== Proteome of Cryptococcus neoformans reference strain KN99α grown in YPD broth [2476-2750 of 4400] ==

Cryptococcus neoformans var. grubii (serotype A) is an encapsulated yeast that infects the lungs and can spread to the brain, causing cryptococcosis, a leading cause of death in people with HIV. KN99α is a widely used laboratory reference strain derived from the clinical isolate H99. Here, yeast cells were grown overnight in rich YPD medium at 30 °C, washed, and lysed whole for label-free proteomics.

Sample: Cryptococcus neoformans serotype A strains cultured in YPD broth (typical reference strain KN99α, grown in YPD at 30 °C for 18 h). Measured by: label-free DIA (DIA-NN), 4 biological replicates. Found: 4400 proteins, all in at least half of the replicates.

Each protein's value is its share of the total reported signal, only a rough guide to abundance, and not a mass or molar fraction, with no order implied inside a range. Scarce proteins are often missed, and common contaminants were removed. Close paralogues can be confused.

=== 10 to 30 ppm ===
gene,protein_id,protein_name
CNAG_00036,J9VKE6,Sec14 cytosolic factor
CNAG_00074,J9VFT3,Protein PNS1
CNAG_00150,J9VDC2,Peptidase
CNAG_00195,J9VG59,Exosome complex protein
CNAG_00254,J9VDQ3,NADH dehydrogenase
CNAG_00278,J9VGG4,Methionine aminopeptidase
CNAG_00294,J9VEJ4,Splicing factor 45
CNAG_00299,J9VEJ6,DNA repair protein RAD5
CNAG_00317,J9VDU5,WW domain binding protein 11
CNAG_00352,J9VDX1,A1 cistron-splicing factor AAR2
CNAG_00365,J9VLE2,Lysophospholipid acyltransferase
CNAG_00374,J9VIV5,Senescence domain-containing protein
CNAG_00427,J9VLK0,Type 2C protein Phosphatase
CNAG_00466,J9VEV2,Adaptin ear-binding coat-associated protein 2
CNAG_00486,J9VEW7,"Succinate dehydrogenase assembly factor 2, mitochondrial"
CNAG_00491,J9VE84,FeS cluster biogenesis domain-containing protein
CNAG_00496,J9VE87,Uncharacterized protein
CNAG_00537,J9VJ92,Carnitine O-acetyltransferase
CNAG_00563,J9VJB4,Uncharacterized protein
CNAG_00580,J9VLY8,"Translation initiation factor IF-2, mitochondrial"
CNAG_00589,J9VJD7,5-formyltetrahydrofolate cyclo-ligase
CNAG_00590,J9VLZ7,p-aminobenzoic acid synthase
CNAG_00603,J9VF68,Pre-rRNA-processing protein PNO1
CNAG_00638,J9VHB0,Guanine nucleotide-binding protein-like 1
CNAG_00639,J9VEK3,Oxo-4-hydroxy-4-carboxy-5-ureidoimidazoline decarboxylase domain-containing protein
CNAG_00650,J9VJI7,GRAM domain-containing protein
CNAG_00692,J9VHG2,"L-2-hydroxyglutarate dehydrogenase, mitochondrial"
CNAG_00706,J9VHH7,RNA-binding protein rnp24
CNAG_00708,J9VFG8,Pre-mRNA-splicing factor SLT11
CNAG_00732,J9VHJ9,BZIP domain-containing protein
CNAG_00746,J9VHN1,Capsular associated protein
CNAG_00753,J9VFP6,Uncharacterized protein
CNAG_00764,J9VMK8,ATP-dependent RNA helicase
CNAG_00792,J9VFS8,ATP-binding cassette transporter
CNAG_00800,J9VHT2,nicotinamidase
CNAG_00804,J9VMP2,GTP-binding protein
CNAG_00810,J9VHU0,Polynucleotide kinase 3'-phosphatase
CNAG_00831,J9VF61,Nucleoside-diphosphate-sugar epimerase
CNAG_00875,J9VRK9,Rab family protein
CNAG_00967,J9VTX5,Endoplasmic reticulum protein
CNAG_01024,J9VLJ4,Translocation protein SEC72
CNAG_01045,J9VKV2,Nucleoporin NDC1
CNAG_01050,J9VKU8,Hexosyltransferase
CNAG_01054,J9VLG2,protein-serine/threonine phosphatase
CNAG_01063,J9VLF3,WD-repeat protein mip1
CNAG_01087,J9VR22,RING-type E3 ubiquitin transferase
CNAG_01095,J9VNQ4,BEM46 family protein
CNAG_01123,J9VLA4,DRAP deaminase
CNAG_01147,J9VL82,Actin-related protein 2/3 complex subunit 4
CNAG_01173,J9VKI4,Uncharacterized protein
CNAG_01183,J9VTD2,SH3 domain-containing protein
CNAG_01186,J9VKG9,Uncharacterized protein
CNAG_01229,J9VKD7,L-mandelate dehydrogenase
CNAG_01250,J9VNB1,tRNA ligase
CNAG_01275,J9VK78,Uncharacterized protein
CNAG_01314,J9VKQ6,Vacuolar protein
CNAG_01340,J9VSV5,ATPase
CNAG_01342,J9VKN0,C3H1-type domain-containing protein
CNAG_01350,J9VQ99,RING-Gid-type domain-containing protein
CNAG_01364,J9VQ84,guanylate kinase
CNAG_01399,J9VKG6,Golgi to ER traffic protein 2
CNAG_01478,J9W0U8,Monooxygenase
CNAG_01507,J9VTD1,EKC/KEOPS complex subunit CGI121
CNAG_01508,J9VTX3,Conserved oligomeric Golgi complex subunit 1
CNAG_01522,J9VTE5,phenylalanine--tRNA ligase
CNAG_01529,J9VYK6,"Solute carrier family 25 (Mitochondrial phosphate transporter), member 23/24/25/41"
CNAG_01563,J9VU19,Histone deacetylase
CNAG_01569,J9VYP4,Mitochondrial import inner membrane translocase subunit Tim21
CNAG_01574,J9VYP8,Uncharacterized protein
CNAG_01610,J9W163,Pep3/Vps18/deep orange beta-propeller domain-containing protein
CNAG_01667,J9VWT3,"4-hydroxybenzoate polyprenyltransferase, mitochondrial"
CNAG_01693,J9VTZ9,Exosome complex component RRP45
CNAG_01721,J9VZ65,hydroxymethylbilane synthase
CNAG_01754,J9VX47,Conserved oligomeric Golgi complex subunit 5
CNAG_01755,J9VU46,Nucleolar protein 9
CNAG_01771,J9VZA7,Cytochrome b5 heme-binding domain-containing protein
CNAG_01848,J9VUW2,Protein SQS1
CNAG_01864,J9W1T4,Nudix hydrolase domain-containing protein
CNAG_01868,J9VZI0,Protein KTI12
CNAG_01900,J9VXG0,Nudix hydrolase domain-containing protein
CNAG_01919,J9W1Y1,Uncharacterized protein
CNAG_02001,J9VXQ2,Inositol-polyphosphate 5-phosphatase
CNAG_02020,J9VVR4,SWR1-complex protein 4
CNAG_02025,J9VVQ9,DNA-directed RNA polymerase III subunit RPC3
CNAG_02028,J9VMT3,non-specific serine/threonine protein kinase
CNAG_02056,J9VNC3,N-acetyltransferase domain-containing protein
CNAG_02105,J9VSW9,Methylated-DNA-protein-cysteine methyltransferase
CNAG_02137,J9VMH1,Protein-nucleus import-related protein
CNAG_02161,J9VSQ9,Inositol hexakisphosphate and diphosphoinositol-pentakisphosphate kinase
CNAG_02167,J9VN27,Vacuolar protein sorting-associated protein 27
CNAG_02172,J9VN21,E3 ubiquitin-protein ligase
CNAG_02210,J9VV76,Ribonuclease Z
CNAG_02227,J9VMW6,Uncharacterized protein
CNAG_02282,J9VV13,Inactive metallocarboxypeptidase ECM14
CNAG_02303,J9VSE6,RNA helicase
CNAG_02312,J9VUY4,Patatin-like phospholipase domain-containing protein
CNAG_02317,J9VUY0,Protein arginine N-methyltransferase 3
CNAG_02373,J9VLW6,ATP-binding protein
CNAG_02412,J9VLT2,rRNA-processing protein
CNAG_02417,J9VLT0,Lipase/esterase
CNAG_02425,J9VS46,Nicotinamide-nucleotide adenylyltransferase
CNAG_02427,J9VLS2,Isochorismatase-like domain-containing protein
CNAG_02447,J9VLQ8,"Respiratory supercomplex factor 1, mitochondrial"
CNAG_02491,J9VM68,Non-structural maintenance of chromosomes element 4
CNAG_02569,J9VNE0,Tetratricopeptide repeat protein 1
CNAG_02574,J9VIT5,Cofactor D
CNAG_02695,J9VQM3,Actin-related protein 5
CNAG_02767,J9VQH0,Transcription initiation factor TFIIE subunit alpha
CNAG_02769,J9VIC5,Membrane insertase YidC/Oxa/ALB C-terminal domain-containing protein
CNAG_02829,J9VI41,Protein arginine N-methyltransferase
CNAG_02878,J9VHY6,Uncharacterized protein
CNAG_02913,J9VME8,Uncharacterized protein
CNAG_02926,J9VJZ9,Uncharacterized protein
CNAG_02944,J9VHR6,Acid phosphatase
CNAG_02947,J9VPW1,SCYL protein kinase
CNAG_02962,J9VPU4,non-specific serine/threonine protein kinase
CNAG_02980,J9VH24,Dipeptidase
CNAG_03019,J9VHK7,Long-chain acyl-CoA synthetase
CNAG_03027,J9VPN4,PWI domain-containing protein
CNAG_03100,J9VUM5,Cytoplasmic protein
CNAG_03151,J9VPJ7,COP9 signalosome complex subunit 4
CNAG_03152,J9VQ67,Calcium-binding protein
CNAG_03157,J9VQ83,F-box domain-containing protein
CNAG_03176,J9VQ98,Endoplasmic oxidoreductin 1
CNAG_03203,J9VXM1,DNA polymerase epsilon subunit C
CNAG_03237,J9VQE6,Uncharacterized protein
CNAG_03240,J9VSV0,"alpha-1,2-Mannosidase"
CNAG_03246,J9VPT6,18S rRNA biogenesis protein RCL1
CNAG_03248,J9VV65,Rho GTPase activator
CNAG_03276,J9VPW0,UPF3 domain-containing protein
CNAG_03291,J9VSZ0,PDZ GRASP-type domain-containing protein
CNAG_03338,J9VQM1,WW domain-containing protein
CNAG_03360,J9VXZ6,Uncharacterized protein
CNAG_03364,J9VVE6,NADH dehydrogenase [ubiquinone] 1 alpha subcomplex subunit
CNAG_03368,J9VQP8,Microtubule Associated protein
CNAG_03380,J9VY15,MPN domain-containing protein
CNAG_03473,J9VR01,lipoyl(octanoyl) transferase
CNAG_03502,J9VTH6,Magnesium transporter
CNAG_03513,J9VTI7,Ribosomal RNA-processing protein 7
CNAG_03604,J9VG62,mRNA 3'-end-processing protein
CNAG_03640,J9VKK3,CUE domain-containing protein
CNAG_03653,J9VG95,Uncharacterized protein
CNAG_03666,J9VID6,Acyl-CoA dehydrogenase
CNAG_03678,J9VGB4,[acyl-carrier-protein] S-malonyltransferase
CNAG_03735,J9VIJ7,Glycosyl transferase CAP10 domain-containing protein
CNAG_03756,J9VIL8,Trafficking protein particle complex subunit 11 domain-containing protein
CNAG_03760,J9VIM2,RAD50-interacting protein 1
CNAG_03996,J9VJB3,guanosine-diphosphatase
CNAG_04030,J9VPB5,Uncharacterized protein
CNAG_04063,J9VHB6,Selenoprotein W
CNAG_04090,J9VPH1,Activating transcription factor
CNAG_04119,J9VTV9,Rho guanyl-nucleotide exchange factor
CNAG_04127,J9VRG9,Pre-mRNA-splicing factor CWC24
CNAG_04147,J9VR13,ATP-dependent rRNA helicase RRP3
CNAG_04175,J9VU44,Uncharacterized protein
CNAG_04186,J9VRQ6,SET domain-containing protein
CNAG_04228,J9VZ14,"2,4-dienoyl-CoA reductase"
CNAG_04229,J9VU96,Phytanoyl-CoA dioxygenase
CNAG_04278,J9VRY1,DNA ligase
CNAG_04303,J9VWQ3,E3 ubiquitin protein ligase
CNAG_04339,T2BPK3,Exocyst complex component EXO84
CNAG_04356,J9VRK1,TPR repeat-containing protein
CNAG_04376,J9VRL6,Protein KRI1
CNAG_04502,J9VUX5,Peptide hydrolase
CNAG_04648,J9VY66,Sister chromatid cohesion protein PDS5
CNAG_04662,J9W0I2,Chromosome transmission fidelity protein 4
CNAG_04721,J9VST3,Uncharacterized protein
CNAG_04753,J9VXY3,Gluconolactonase
CNAG_04802,J9VXU3,Ribosomal RNA-processing protein 9
CNAG_04820,J9W069,J domain-containing protein
CNAG_04824,J9VVI3,Spindle assembly checkpoint component MAD1
CNAG_04825,J9W064,Type 2A phosphatase activator TIP41
CNAG_04839,J9VVF4,"Exosome complex component MTR3, animal type"
CNAG_04913,J9VZV8,Syntaxin 5
CNAG_04968,J9VNQ1,Isopenicillin N synthase-like Fe(2+) 2OG dioxygenase domain-containing protein
CNAG_05062,J9VLK1,Conserved oligomeric Golgi complex subunit 2
CNAG_05098,J9VJG1,Ubiquitin-like modifier HUB1
CNAG_05135,J9VRU4,Ca2-transporting ATPase
CNAG_05163,J9VJP2,Exoribonuclease II
CNAG_05252,J9VPI7,Chaperone regulator
CNAG_05258,J9VS38,Glucose-methanol-choline oxidoreductase
CNAG_05270,J9VJX3,tRNA pseudouridine13 synthase
CNAG_05299,J9VS78,Oxidoreductase
CNAG_05310,J9VJE8,Nipsnap family protein
CNAG_05360,J9VWD1,ATP-dependent RNA helicase
CNAG_05409,J9VWI5,Replication factor C subunit 2/4
CNAG_05440,J9VX84,pyridoxal 5'-phosphate synthase
CNAG_05442,J9W3T2,TATA-box-binding protein
CNAG_05505,J9W401,Serine/threonine-protein phosphatase 2A activator
CNAG_05518,J9W1S8,Exocyst complex component Sec8
CNAG_05531,J9VWY2,DNA excision repair protein ERCC-4
CNAG_05533,J9W1U0,CUE domain-containing protein
CNAG_05559,J9VZW4,Sec39 domain-containing protein
CNAG_05617,J9VX62,GPI ethanolamine phosphate transferase 3
CNAG_05644,J9W4A3,2-nitropropane dioxygenase
CNAG_05690,J9VP39,Histone deacetylase
CNAG_05739,J9VNL5,SMP-30/Gluconolactonase/LRE-like region domain-containing protein
CNAG_05789,J9VPC7,Uncharacterized protein
CNAG_05889,J9VUC1,SH3 domain-containing protein
CNAG_05895,J9VWW6,Protein CFT1
CNAG_06005,J9VVE8,U3 small nucleolar RNA-associated protein 4
CNAG_06056,J9VVI8,"Dol-P-Man:Man(5)GlcNAc(2)-PP-Dol alpha-1,3-mannosyltransferase"
CNAG_06059,J9VVJ3,Cytoplasmic protein
CNAG_06068,J9VUZ1,Chromatin structure-remodeling complex subunit RSC1/2
CNAG_06155,J9VVB9,Conserved oligomeric Golgi complex subunit 4
CNAG_06158,J9W2P4,Uncharacterized protein
CNAG_06173,J9W2Q7,Haloacid dehalogenase-like hydrolase domain-containing protein 3
CNAG_06179,J9VYC3,Cytoplasmic protein
CNAG_06191,J9W0F5,N-acetyl-D-glucosamine kinase
CNAG_06197,J9W2S7,Arrestin C-terminal-like domain-containing protein
CNAG_06236,J9W0J0,RNA exonuclease NGL2
CNAG_06282,J9VVN3,WD-repeat protein 48
CNAG_06295,J9W301,Cytoplasmic protein
CNAG_06327,J9W323,DNA-binding protein creA
CNAG_06342,J9W332,Ubiquitin-like 1-activating enzyme E1A
CNAG_06352,J9W340,CAP-Gly domain-containing protein
CNAG_06363,J9VYS9,Nucleolar protein
CNAG_06436,J9W3B1,Uncharacterized protein
CNAG_06455,J9W134,Protein ORM1
CNAG_06472,J9W146,Nucleolar protein 4
CNAG_06501,J9VZ45,"1,3-beta-glucanosyltransferase"
CNAG_06520,J9W182,Methyltransferase domain-containing protein
CNAG_06552,J9VMY3,CAMK/CAMKL/AMPK protein kinase
CNAG_06555,J9VVV6,Aromatic amino acid aminotransferase I
CNAG_06607,J9VNU7,DNA polymerase
CNAG_06624,J9VTJ9,Mitochondrial fusion protein
CNAG_06648,J9VNX6,RNA polymerase-associated protein RTF1
CNAG_06711,J9VG49,Signal recognition particle receptor subunit beta
CNAG_06717,J9VFF7,Acyl-CoA-dependent ceramide synthase
CNAG_06738,J9VFD9,Exocyst complex protein EXO70
CNAG_06740,J9VMZ4,Septation protein imp2
CNAG_06744,J9VI40,Chromatin structure-remodeling complex subunit RSC9
CNAG_06796,J9VK82,Serine/arginine repetitive matrix protein 1
CNAG_06838,J9VPU7,RNA helicase
CNAG_06879,J9VIV0,CBS domain-containing protein
CNAG_06893,J9VNG6,Uncharacterized protein
CNAG_06916,J9VI97,C3H1-type domain-containing protein
CNAG_06928,J9VR41,PH domain-containing protein
CNAG_06967,J9VRC7,Phytase
CNAG_06983,J9VLY0,ubiquitinyl hydrolase 1
CNAG_07008,J9W0K8,Uncharacterized protein
CNAG_07029,J9VKZ5,Synaptobrevin homolog YKT6
CNAG_07033,J9VWY1,Elongator complex protein 5
CNAG_07327,J9VE89,FAD-binding FR-type domain-containing protein
CNAG_07337,J9VE99,Peptidase S9 prolyl oligopeptidase catalytic domain-containing protein
CNAG_07348,J9VGI2,Phosphopantothenoylcysteine decarboxylase
CNAG_07349,J9VDT1,AB hydrolase-1 domain-containing protein
CNAG_07365,J9VJ72,Oxidoreductase
CNAG_07429,J9VKV1,asparagine--tRNA ligase
CNAG_07465,J9VKD9,DNA-directed RNA polymerase III subunit RPC9
CNAG_07546,J9VKU9,Peptide chain release factor 1
CNAG_07557,J9VIP2,ATP-binding cassette transporter
CNAG_07572,J9VIQ8,Elongator complex protein 3
CNAG_07593,J9VTP6,BZIP domain-containing protein
CNAG_07594,J9VU79,Uncharacterized protein
CNAG_07609,J9VUA7,ATP-dependent RNA helicase
CNAG_07630,J9VS23,U3 small nucleolar ribonucleoprotein protein IMP4
CNAG_07640,J9VMT1,Uncharacterized protein
CNAG_07657,J9VMX8,U3 small nucleolar RNA-associated protein 19
CNAG_07703,J9VP68,Uncharacterized protein
CNAG_07780,J9VXB2,"(2E,6E)-farnesyl diphosphate synthase"
CNAG_07825,J9VPK5,Retrograde transport protein Dsl1 C-terminal domain-containing protein
CNAG_07838,J9VZV2,Cytoplasmic protein
CNAG_07856,J9VTF2,Arylsulfotransferase
CNAG_07902,J9W019,AAT family amino acid transporter
CNAG_07956,T2BP66,WD repeat and SOF domain-containing protein 1
CNAG_07999,W6AN84,IMS import disulfide relay-system CHCH-CHCH-like Cx9C domain-containing protein
CNAG_08004,T2BNG5,Uncharacterized protein
CTR4,J9VLN4,Copper transport protein CTR4
DAO3,J9VPE7,D-amino-acid oxidase 3
Mbs1,H6VMG1,Mbp1 and Swi4-like APSES protein 1
SWI6,J9VQZ0,Chromatin-associated protein SWI6
UNG1,J9VJQ1,Uracil-DNA glycosylase
URE6,J9VMQ5,Urease accessory protein 6
URM1,J9VLN1,Ubiquitin-related modifier 1